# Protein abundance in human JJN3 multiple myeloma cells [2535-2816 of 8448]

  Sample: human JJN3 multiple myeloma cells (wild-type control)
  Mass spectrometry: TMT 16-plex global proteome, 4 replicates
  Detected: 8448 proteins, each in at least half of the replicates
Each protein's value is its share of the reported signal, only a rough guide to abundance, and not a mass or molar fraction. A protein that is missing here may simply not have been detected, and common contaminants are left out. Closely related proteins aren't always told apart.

2535. PHC3, Polyhomeotic-like protein 3 [Q8NDX5]  0.011%
2536. ZFP91, E3 ubiquitin-protein ligase ZFP91 [Q96JP5]  0.011%
2537. STAM2, Signal transducing adapter molecule 2 [O75886]  0.011%
2538. CSNK2A2, Casein kinase II subunit alpha' [P19784]  0.011%
2539. CROCC, Rootletin [Q5TZA2]  0.011%
2540. DCP2, m7GpppN-mRNA hydrolase [Q8IU60]  0.011%
2541. LAMTOR1, Ragulator complex protein LAMTOR1 [Q6IAA8]  0.011%
2542. SNX6, Sorting nexin-6 [Q9UNH7]  0.011%
2543. EIF4H, Eukaryotic translation initiation factor 4H [Q15056]  0.011%
2544. ARRB2, Beta-arrestin-2 [P32121]  0.011%
2545. GOT1, Aspartate aminotransferase, cytoplasmic [P17174]  0.011%
2546. EML3, Echinoderm microtubule-associated protein-like 3 [Q32P44]  0.011%
2547. FDXR, NADPH:adrenodoxin oxidoreductase, mitochondrial [P22570]  0.011%
2548. IKZF3, Zinc finger protein Aiolos [Q9UKT9]  0.011%
2549. CDK5RAP3, CDK5 regulatory subunit-associated protein 3 [Q96JB5]  0.011%
2550. MEAF6, Chromatin modification-related protein MEAF6 [Q9HAF1]  0.011%
2551. THOC5, THO complex subunit 5 [Q13769]  0.011%
2552. HLA-B, HLA class I histocompatibility antigen, B alpha chain [P01889]  0.011%
2553. BPNT1, 3'(2'),5'-bisphosphate nucleotidase 1 [O95861]  0.011%
2554. DDAH2, Putative hydrolase DDAH2 [O95865]  0.011%
2555. PWP1, Periodic tryptophan protein 1 homolog [Q13610]  0.011%
2556. MINPP1, Multiple inositol polyphosphate phosphatase 1 [Q9UNW1]  0.011%
2557. PCNP, PEST proteolytic signal-containing nuclear protein [Q8WW12]  0.011%
2558. SPTLC2, Serine palmitoyltransferase 2 [O15270]  0.011%
2559. MARCKSL1, MARCKS-related protein [P49006]  0.011%
2560. APOBEC3G, DNA dC->dU-editing enzyme APOBEC-3G [Q9HC16]  0.011%
2561. PRKAR1A, cAMP-dependent protein kinase type I-alpha regulatory subunit [P10644]  0.011%
2562. HIP1R, Huntingtin-interacting protein 1-related protein [O75146]  0.011%
2563. PURA, Transcriptional activator protein Pur-alpha [Q00577]  0.011%
2564. POLR3D, DNA-directed RNA polymerase III subunit RPC4 [P05423]  0.011%
2565. ST3GAL1, CMP-N-acetylneuraminate-beta-galactosamide-alpha-2,3-sialyltransferase 1 [Q11201]  0.011%
2566. GET3, ATPase GET3 [O43681]  0.011%
2567. FNDC3B, Fibronectin type III domain-containing protein 3B [Q53EP0]  0.011%
2568. EPHX2, Bifunctional epoxide hydrolase 2 [P34913]  0.011%
2569. PRDM2, PR domain zinc finger protein 2 [Q13029]  0.011%
2570. ACTR10, Actin-related protein 10 [Q9NZ32]  0.011%
2571. AASS, Alpha-aminoadipic semialdehyde synthase, mitochondrial [Q9UDR5]  0.011%
2572. CMAS, N-acylneuraminate cytidylyltransferase [Q8NFW8]  0.011%
2573. ICAM3, Intercellular adhesion molecule 3 [P32942]  0.011%
2574. PLGRKT, Plasminogen receptor (KT) [Q9HBL7]  0.011%
2575. STAM, Signal transducing adapter molecule 1 [Q92783]  0.011%
2576. GNPAT, Dihydroxyacetone phosphate acyltransferase [O15228]  0.011%
2577. SFSWAP, Splicing factor, suppressor of white-apricot homolog [Q12872]  0.011%
2578. BCOR, BCL-6 corepressor [Q6W2J9]  0.011%
2579. RPS18, Small ribosomal subunit protein uS13 [P62269]  0.011%
2580. HECTD4, Probable E3 ubiquitin-protein ligase HECTD4 [Q9Y4D8]  0.011%
2581. CASP8, Caspase-8 [Q14790]  0.011%
2582. AGAP2, Arf-GAP with GTPase, ANK repeat and PH domain-containing protein 2 [Q99490]  0.011%
2583. RPL27A, Large ribosomal subunit protein uL15 [P46776]  0.011%
2584. PDCD5, Programmed cell death protein 5 [O14737]  0.011%
2585. CEP128, Centrosomal protein of 128 kDa [Q6ZU80]  0.011%
2586. WASHC4, WASH complex subunit 4 [Q2M389]  0.011%
2587. CPNE1, Copine-1 [Q99829]  0.011%
2588. UBXN6, UBX domain-containing protein 6 [Q9BZV1]  0.011%
2589. GLO1, Lactoylglutathione lyase [Q04760]  0.011%
2590. ERCC2, General transcription and DNA repair factor IIH helicase subunit XPD [P18074]  0.011%
2591. AKNA, Microtubule organization protein AKNA [Q7Z591]  0.011%
2592. OTUD7B, OTU domain-containing protein 7B [Q6GQQ9]  0.011%
2593. NENF, Neudesin [Q9UMX5]  0.011%
2594. DOCK7, Dedicator of cytokinesis protein 7 [Q96N67]  0.011%
2595. CGAS, Cyclic GMP-AMP synthase [Q8N884]  0.011%
2596. MTMR12, Myotubularin-related protein 12 [Q9C0I1]  0.011%
2597. SQLE, Squalene monooxygenase [Q14534]  0.011%
2598. MYH14, Myosin-14 [Q7Z406]  0.011%
2599. SPAG7, Sperm-associated antigen 7 [O75391]  0.011%
2600. ZDHHC5, Palmitoyltransferase ZDHHC5 [Q9C0B5]  0.011%
2601. MRPL43, Large ribosomal subunit protein mL43 [Q8N983]  0.011%
2602. ARFGEF3, Brefeldin A-inhibited guanine nucleotide-exchange protein 3 [Q5TH69]  0.011%
2603. DYNC1LI2, Cytoplasmic dynein 1 light intermediate chain 2 [O43237]  0.011%
2604. PRR12, Proline-rich protein 12 [Q9ULL5]  0.011%
2605. DENR, Density-regulated protein [O43583]  0.011%
2606. FASTKD1, FAST kinase domain-containing protein 1, mitochondrial [Q53R41]  0.011%
2607. PPP4R3A, Serine/threonine-protein phosphatase 4 regulatory subunit 3A [Q6IN85]  0.011%
2608. FNBP1, Formin-binding protein 1 [Q96RU3]  0.011%
2609. LZTFL1, Leucine zipper transcription factor-like protein 1 [Q9NQ48]  0.011%
2610. KANK1, KN motif and ankyrin repeat domain-containing protein 1 [Q14678]  0.011%
2611. CRLF3, Cytokine receptor-like factor 3 [Q8IUI8]  0.011%
2612. H2BC4/H2BC12/H2BC12L, Histone H2B type 1-C/E/F/G/I [P62807]  0.011%
2613. DDRGK1, DDRGK domain-containing protein 1 [Q96HY6]  0.011%
2614. KPNA3, Importin subunit alpha-4 [O00505]  0.011%
2615. ADD1, Alpha-adducin [P35611]  0.011%
2616. RPS13, Small ribosomal subunit protein uS15 [P62277]  0.011%
2617. PTRH2, Peptidyl-tRNA hydrolase 2, mitochondrial [Q9Y3E5]  0.011%
2618. CREBBP, CREB-binding protein [Q92793]  0.011%
2619. SELENOF, Selenoprotein F [O60613]  0.011%
2620. KIF21B, Kinesin-like protein KIF21B [O75037]  0.011%
2621. IKZF1, DNA-binding protein Ikaros [Q13422]  0.011%
2622. CCDC93, Coiled-coil domain-containing protein 93 [Q567U6]  0.011%
2623. HCCS, Holocytochrome c-type synthase [P53701]  0.011%
2624. ACAD8, Isobutyryl-CoA dehydrogenase, mitochondrial [Q9UKU7]  0.011%
2625. TACC3, Transforming acidic coiled-coil-containing protein 3 [Q9Y6A5]  0.011%
2626. SMARCB1, SWI/SNF-related matrix-associated actin-dependent regulator of chromatin subfamily B member 1 [Q12824]  0.011%
2627. JPT2, Jupiter microtubule associated homolog 2 [Q9H910]  0.011%
2628. NUCB2, Nucleobindin-2 [P80303]  0.011%
2629. CCDC91, Coiled-coil domain-containing protein 91 [Q7Z6B0]  0.011%
2630. KDM4B, Lysine-specific demethylase 4B [O94953]  0.011%
2631. PARP10, Protein mono-ADP-ribosyltransferase PARP10 [Q53GL7]  0.011%
2632. ZPR1, Zinc finger protein ZPR1 [O75312]  0.011%
2633. UQCRQ, Cytochrome b-c1 complex subunit 8 [O14949]  0.011%
2634. MBD3, Methyl-CpG-binding domain protein 3 [O95983]  0.011%
2635. MORF4L2, Mortality factor 4-like protein 2 [Q15014]  0.011%
2636. BCAS3, BCAS3 microtubule associated cell migration factor [Q9H6U6]  0.011%
2637. CEP43, Centrosomal protein 43 [O95684]  0.011%
2638. GPALPP1, GPALPP motifs-containing protein 1 [Q8IXQ4]  0.011%
2639. SH3BGRL, Adapter SH3BGRL [O75368]  0.011%
2640. LCP2, Lymphocyte cytosolic protein 2 [Q13094]  0.011%
2641. NUP85, Nuclear pore complex protein Nup85 [Q9BW27]  0.011%
2642. ZNF281, Zinc finger protein 281 [Q9Y2X9]  0.011%
2643. VPS36, Vacuolar protein-sorting-associated protein 36 [Q86VN1]  0.011%
2644. MFN2, Mitofusin-2 [O95140]  0.011%
2645. BZW1, eIF5-mimic protein 2 [Q7L1Q6]  0.011%
2646. UVRAG, UV radiation resistance-associated gene protein [Q9P2Y5]  0.011%
2647. TRNT1, CCA tRNA nucleotidyltransferase 1, mitochondrial [Q96Q11]  0.011%
2648. NCAPD3, Condensin-2 complex subunit D3 [P42695]  0.011%
2649. ERCC6L, DNA excision repair protein ERCC-6-like [Q2NKX8]  0.011%
2650. INTS14, Integrator complex subunit 14 [Q96SY0]  0.011%
2651. PIN4, Peptidyl-prolyl cis-trans isomerase NIMA-interacting 4 [Q9Y237]  0.011%
2652. RAP1B, Ras-related protein Rap-1b [P61224]  0.011%
2653. ERCC4, DNA repair endonuclease XPF [Q92889]  0.011%
2654. PLBD2, Putative phospholipase B-like 2 [Q8NHP8]  0.011%
2655. TAPBP, Tapasin [O15533]  0.011%
2656. CDKN2AIP, CDKN2A-interacting protein [Q9NXV6]  0.011%
2657. WDR26, WD repeat-containing protein 26 [Q9H7D7]  0.011%
2658. SPAST, Spastin [Q9UBP0]  0.011%
2659. TSNAX, Translin-associated protein X [Q99598]  0.011%
2660. EGLN1, Egl nine homolog 1 [Q9GZT9]  0.011%
2661. ILK, Scaffold protein ILK [Q13418]  0.011%
2662. OSBPL1A, Oxysterol-binding protein-related protein 1 [Q9BXW6]  0.011%
2663. ARF4, ADP-ribosylation factor 4 [P18085]  0.011%
2664. TBC1D13, TBC1 domain family member 13 [Q9NVG8]  0.011%
2665. AK4, Adenylate kinase 4, mitochondrial [P27144]  0.011%
2666. COA4, Cytochrome c oxidase assembly factor 4 homolog, mitochondrial [Q9NYJ1]  0.011%
2667. TRAF3, TNF receptor-associated factor 3 [Q13114]  0.011%
2668. IKBKG, NF-kappa-B essential modulator [Q9Y6K9]  0.011%
2669. CDK13, Cyclin-dependent kinase 13 [Q14004]  0.011%
2670. SNIP1, Smad nuclear-interacting protein 1 [Q8TAD8]  0.011%
2671. TXN, Thioredoxin [P10599]  0.011%
2672. NPLOC4, Nuclear protein localization protein 4 homolog [Q8TAT6]  0.011%
2673. STAG1, Cohesin subunit SA-1 [Q8WVM7]  0.011%
2674. ARHGEF6, Rho guanine nucleotide exchange factor 6 [Q15052]  0.01%
2675. PSAT1, Phosphoserine aminotransferase [Q9Y617]  0.01%
2676. NDUFS3, NADH dehydrogenase [ubiquinone] iron-sulfur protein 3, mitochondrial [O75489]  0.01%
2677. RPUSD2, Pseudouridylate synthase RPUSD2 [Q8IZ73]  0.01%
2678. THNSL1, Threonine synthase-like 1 [Q8IYQ7]  0.01%
2679. GLB1, Beta-galactosidase [P16278]  0.01%
2680. CIZ1, Cip1-interacting zinc finger protein [Q9ULV3]  0.01%
2681. IFIH1, Interferon-induced helicase C domain-containing protein 1 [Q9BYX4]  0.01%
2682. HSPA2, Heat shock-related 70 kDa protein 2 [P54652]  0.01%
2683. UBE2Z, Ubiquitin-conjugating enzyme E2 Z [Q9H832]  0.01%
2684. MRPL4, Large ribosomal subunit protein uL4m [Q9BYD3]  0.01%
2685. DAP3, Small ribosomal subunit protein mS29 [P51398]  0.01%
2686. TUBA1C, Tubulin alpha-1C chain [Q9BQE3]  0.01%
2687. PTPRA, Receptor-type tyrosine-protein phosphatase alpha [P18433]  0.01%
2688. RNF31, E3 ubiquitin-protein ligase RNF31 [Q96EP0]  0.01%
2689. CD44, CD44 antigen [P16070]  0.01%
2690. BCKDK, Branched-chain alpha-ketoacid dehydrogenase kinase [O14874]  0.01%
2691. CCDC88A, Girdin [Q3V6T2]  0.01%
2692. MYD88, Myeloid differentiation primary response protein MyD88 [Q99836]  0.01%
2693. COG4, Conserved oligomeric Golgi complex subunit 4 [Q9H9E3]  0.01%
2694. MADD, MAP kinase-activating death domain protein [Q8WXG6]  0.01%
2695. NFS1, Cysteine desulfurase [Q9Y697]  0.01%
2696. MRPS27, Small ribosomal subunit protein mS27 [Q92552]  0.01%
2697. UBE2V1, Ubiquitin-conjugating enzyme E2 variant 1 [Q13404]  0.01%
2698. EHMT1, Histone-lysine N-methyltransferase EHMT1 [Q9H9B1]  0.01%
2699. UQCRH/UQCRHL, Cytochrome b-c1 complex subunit 6, mitochondrial [P07919]  0.01%
2700. CCNK, Cyclin-K [O75909]  0.01%
2701. DRG2, Developmentally-regulated GTP-binding protein 2 [P55039]  0.01%
2702. OTULIN, Ubiquitin thioesterase otulin [Q96BN8]  0.01%
2703. DENND2C, DENN domain-containing protein 2C [Q68D51]  0.01%
2704. BLTP3A, Bridge-like lipid transfer protein family member 3A [Q6BDS2]  0.01%
2705. KPNA4, Importin subunit alpha-3 [O00629]  0.01%
2706. REEP5, Receptor expression-enhancing protein 5 [Q00765]  0.01%
2707. CLGN, Calmegin [O14967]  0.01%
2708. GINS2, DNA replication complex GINS protein PSF2 [Q9Y248]  0.01%
2709. CD2BP2, CD2 antigen cytoplasmic tail-binding protein 2 [O95400]  0.01%
2710. HS2ST1, Heparan sulfate 2-O-sulfotransferase 1 [Q7LGA3]  0.01%
2711. TMCC3, Transmembrane and coiled-coil domain protein 3 [Q9ULS5]  0.01%
2712. SHCBP1, SHC SH2 domain-binding protein 1 [Q8NEM2]  0.01%
2713. COA7, Cytochrome c oxidase assembly factor 7 [Q96BR5]  0.01%
2714. SH2D4A, SH2 domain-containing protein 4A [Q9H788]  0.01%
2715. NAA16, N-alpha-acetyltransferase 16, NatA auxiliary subunit [Q6N069]  0.01%
2716. SRSF5, Serine/arginine-rich splicing factor 5 [Q13243]  0.01%
2717. CLMN, Calmin [Q96JQ2]  0.01%
2718. CBX1, Chromobox protein homolog 1 [P83916]  0.01%
2719. RSBN1L, Lysine-specific demethylase RSBN1L [Q6PCB5]  0.01%
2720. SRSF7, Serine/arginine-rich splicing factor 7 [Q16629]  0.01%
2721. RIPK1, Receptor-interacting serine/threonine-protein kinase 1 [Q13546]  0.01%
2722. ABHD16A, Phosphatidylserine lipase ABHD16A [O95870]  0.01%
2723. BST2, Bone marrow stromal antigen 2 [Q10589]  0.01%
2724. SGTA, Small glutamine-rich tetratricopeptide repeat-containing protein alpha [O43765]  0.01%
2725. NCK1, SH2/SH3 adapter protein NCK1 [P16333]  0.01%
2726. LSM6, U6 snRNA-associated Sm-like protein LSm6 [P62312]  0.01%
2727. WDR91, WD repeat-containing protein 91 [A4D1P6]  0.01%
2728. DFFB, DNA fragmentation factor subunit beta [O76075]  0.01%
2729. CISD1, CDGSH iron-sulfur domain-containing protein 1 [Q9NZ45]  0.01%
2730. PBDC1, Protein PBDC1 [Q9BVG4]  0.01%
2731. CBFB, Core-binding factor subunit beta [Q13951]  0.01%
2732. MON1B, Vacuolar fusion protein MON1 homolog B [Q7L1V2]  0.01%
2733. ACOT7, Cytosolic acyl coenzyme A thioester hydrolase [O00154]  0.01%
2734. NECAP2, Adaptin ear-binding coat-associated protein 2 [Q9NVZ3]  0.01%
2735. JMJD1C, Probable JmjC domain-containing histone demethylation protein 2C [Q15652]  0.01%
2736. ENOSF1, Mitochondrial enolase superfamily member 1 [Q7L5Y1]  0.01%
2737. PKP4, Plakophilin-4 [Q99569]  0.01%
2738. CALU, Calumenin [O43852]  0.01%
2739. ARHGAP19, Rho GTPase-activating protein 19 [Q14CB8]  0.01%
2740. CDK5RAP1, Mitochondrial tRNA methylthiotransferase CDK5RAP1 [Q96SZ6]  0.01%
2741. SNX29, Sorting nexin-29 [Q8TEQ0]  0.01%
2742. GEMIN4, Gem-associated protein 4 [P57678]  0.01%
2743. MAVS, Mitochondrial antiviral-signaling protein [Q7Z434]  0.01%
2744. POLDIP3, Polymerase delta-interacting protein 3 [Q9BY77]  0.01%
2745. SARM1, NAD(+) hydrolase SARM1 [Q6SZW1]  0.01%
2746. RASSF5, Ras association domain-containing protein 5 [Q8WWW0]  0.01%
2747. NBEA, Neurobeachin [Q8NFP9]  0.01%
2748. UBR3, E3 ubiquitin-protein ligase UBR3 [Q6ZT12]  0.01%
2749. NDUFAF2, NADH dehydrogenase [ubiquinone] 1 alpha subcomplex assembly factor 2 [Q8N183]  0.01%
2750. VAV3, Guanine nucleotide exchange factor VAV3 [Q9UKW4]  0.01%
2751. MTMR1, Phosphatidylinositol-3-phosphate phosphatase MTMR1 [Q13613]  0.01%
2752. UTP15, U3 small nucleolar RNA-associated protein 15 homolog [Q8TED0]  0.01%
2753. RRP8, Ribosomal RNA-processing protein 8 [O43159]  0.01%
2754. NFIC, Nuclear factor 1 C-type [P08651]  0.01%
2755. PIK3R1, Phosphatidylinositol 3-kinase regulatory subunit alpha [P27986]  0.01%
2756. GPRIN3, G protein-regulated inducer of neurite outgrowth 3 [Q6ZVF9]  0.01%
2757. RAB8A, Ras-related protein Rab-8A [P61006]  0.01%
2758. GNE, Bifunctional UDP-N-acetylglucosamine 2-epimerase/N-acetylmannosamine kinase [Q9Y223]  0.01%
2759. TSEN34, tRNA-splicing endonuclease subunit Sen34 [Q9BSV6]  0.01%
2760. ZNF106, Zinc finger protein 106 [Q9H2Y7]  0.01%
2761. C8orf82, UPF0598 protein C8orf82 [Q6P1X6]  0.01%
2762. ALDH3A2, Aldehyde dehydrogenase family 3 member A2 [P51648]  0.01%
2763. DCAF13, DDB1- and CUL4-associated factor 13 [Q9NV06]  0.01%
2764. ACOT8, Acyl-coenzyme A thioesterase 8 [O14734]  0.01%
2765. TCEAL4, Transcription elongation factor A protein-like 4 [Q96EI5]  0.01%
2766. PPP2R1B, Serine/threonine-protein phosphatase 2A 65 kDa regulatory subunit A beta isoform [P30154]  0.01%
2767. HGH1, Protein HGH1 homolog [Q9BTY7]  0.01%
2768. INTS10, Integrator complex subunit 10 [Q9NVR2]  0.01%
2769. CRYZ, Quinone oxidoreductase [Q08257]  0.01%
2770. BUD13, BUD13 homolog [Q9BRD0]  0.01%
2771. SMARCAL1, SWI/SNF-related matrix-associated actin-dependent regulator of chromatin subfamily A-like protein 1 [Q9NZC9]  0.01%
2772. RFC5, Replication factor C subunit 5 [P40937]  0.01%
2773. TRIM21, E3 ubiquitin-protein ligase TRIM21 [P19474]  0.01%
2774. NDUFA12, NADH dehydrogenase [ubiquinone] 1 alpha subcomplex subunit 12 [Q9UI09]  0.01%
2775. MECR, Enoyl-[acyl-carrier-protein] reductase, mitochondrial [Q9BV79]  0.01%
2776. CPSF4, Cleavage and polyadenylation specificity factor subunit 4 [O95639]  0.01%
2777. SEC14L1, SEC14-like protein 1 [Q92503]  0.01%
2778. PPP1R9B, Neurabin-2 [Q96SB3]  0.01%
2779. POLR1C, DNA-directed RNA polymerases I and III subunit RPAC1 [O15160]  0.01%
2780. RAB5A, Ras-related protein Rab-5A [P20339]  0.01%
2781. ARNT, Aryl hydrocarbon receptor nuclear translocator [P27540]  0.01%
2782. KCNAB2, Voltage-gated potassium channel subunit beta-2 [Q13303]  0.01%
2783. VPS8, Vacuolar protein sorting-associated protein 8 homolog [Q8N3P4]  0.01%
2784. BBX, HMG box transcription factor BBX [Q8WY36]  0.01%
2785. PCYT1A, Choline-phosphate cytidylyltransferase A [P49585]  0.01%
2786. MEPCE, 7SK snRNA methylphosphate capping enzyme [Q7L2J0]  0.01%
2787. MGME1, Mitochondrial genome maintenance exonuclease 1 [Q9BQP7]  0.01%
2788. GADD45GIP1, Large ribosomal subunit protein mL64 [Q8TAE8]  0.01%
2789. RAB18, Ras-related protein Rab-18 [Q9NP72]  0.01%
2790. PPP1R7, Protein phosphatase 1 regulatory subunit 7 [Q15435]  0.01%
2791. SCLT1, Sodium channel and clathrin linker 1 [Q96NL6]  0.01%
2792. MIS18BP1, Mis18-binding protein 1 [Q6P0N0]  0.01%
2793. CHTOP, Chromatin target of PRMT1 protein [Q9Y3Y2]  0.01%
2794. ARSA, Arylsulfatase A [P15289]  0.01%
2795. DPF3, Zinc finger protein DPF3 [Q92784]  0.01%
2796. TBCA, Tubulin-specific chaperone A [O75347]  0.01%
2797. HPS5, BLOC-2 complex member HPS5 [Q9UPZ3]  0.01%
2798. FAM241A, Uncharacterized protein FAM241A [Q8N8J7]  0.01%
2799. CPSF3, Cleavage and polyadenylation specificity factor subunit 3 [Q9UKF6]  0.01%
2800. VPS53, Vacuolar protein sorting-associated protein 53 homolog [Q5VIR6]  0.01%
2801. SREK1, Splicing regulatory glutamine/lysine-rich protein 1 [Q8WXA9]  0.01%
2802. THEM4, Acyl-coenzyme A thioesterase THEM4 [Q5T1C6]  0.01%
2803. DTNB, Dystrobrevin beta [O60941]  0.01%
2804. FAM111B, Serine protease FAM111B [Q6SJ93]  0.01%
2805. SPG7, Mitochondrial inner membrane m-AAA protease component paraplegin [Q9UQ90]  0.01%
2806. STK17B, Serine/threonine-protein kinase 17B [O94768]  0.01%
2807. TFDP1, Transcription factor Dp-1 [Q14186]  0.01%
2808. CDC16, Cell division cycle protein 16 homolog [Q13042]  0.01%
2809. LACTB, Serine beta-lactamase-like protein LACTB, mitochondrial [P83111]  0.01%
2810. CCDC124, Coiled-coil domain-containing protein 124 [Q96CT7]  0.01%
2811. MED13L, Mediator of RNA polymerase II transcription subunit 13-like [Q71F56]  0.01%
2812. SNX18, Sorting nexin-18 [Q96RF0]  0.0099%
2813. MIB1, E3 ubiquitin-protein ligase MIB1 [Q86YT6]  0.0099%
2814. C9orf78, Splicing factor C9orf78 [Q9NZ63]  0.0099%
2815. GTSE1, G2 and S phase-expressed protein 1 [Q9NYZ3]  0.0099%
2816. KIF20A, Kinesin-like protein KIF20A [O95235]  0.0099%